Neurospora crassa NCU03517, Ski8

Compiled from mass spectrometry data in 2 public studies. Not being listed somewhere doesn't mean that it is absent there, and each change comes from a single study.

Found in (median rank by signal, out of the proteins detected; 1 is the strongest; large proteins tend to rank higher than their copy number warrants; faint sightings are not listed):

conidia	#1600 of 3600 (1 study)
cultured cells	#1400 of 2800 (1 study)
mycelium	#2200 of 3600 (1 study)